Title: B3gnt8 (UDP-GlcNAc:betaGal beta-1,3-N-acetylglucosaminyltransferase 8), Mus musculus

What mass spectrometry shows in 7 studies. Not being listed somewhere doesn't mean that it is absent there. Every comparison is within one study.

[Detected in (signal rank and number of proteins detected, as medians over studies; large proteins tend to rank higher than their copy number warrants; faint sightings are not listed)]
- bone marrow inflammatory monocytes  rank 3200 of 6700 (1 study)
- AML cells  rank 3400 of 5600 (1 study)
- spinal cord macrophages  rank 4900 of 8400 (1 study)

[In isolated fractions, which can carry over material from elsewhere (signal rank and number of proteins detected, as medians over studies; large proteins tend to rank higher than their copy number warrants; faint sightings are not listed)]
- bone marrow, membranes  rank 2400 of 8500 (1 study)

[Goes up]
- TLR9 ligand added vs none, in wild-type B cells stimulated with anti-IgM and anti-CD40 — splenic CD23+ B cells from mice, purified and stimulated in vitro — 2x (n=4)
- TLR9 ligand added vs none, in Rock1 knockout B cells stimulated with anti-IgM and anti-CD40 — splenic CD23+ B cells from mice, purified and stimulated in vitro — 1.9x (n=4)

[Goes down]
- LPS and IL-4 (24 h) vs naive — CD19+ B cells sorted from lymph nodes of adult C57BL/6 mice — 26x (n=3)
- anti-CD40 (40 h) vs naive — B cells purified from lymph nodes of adult C57BL/6 mice — 15x (n=3)
- anti-CD40 + IL-4 (40 h) vs naive — B cells purified from lymph nodes of adult C57BL/6 mice — quantified only in naive (n=3)
- anti-IgM (40 h) vs naive — B cells purified from lymph nodes of adult C57BL/6 mice — quantified only in naive (n=3)
- anti-IgM + anti-CD40 (40 h) vs naive — B cells purified from lymph nodes of adult C57BL/6 mice — quantified only in naive (n=3); this study has 2 more such comparisons
- CCDC134 knockout vs control sgRen — Hoxb8-immortalized myeloid progenitors from C57BL/6 mice differentiated into macrophages in culture — 1.9x (n=4)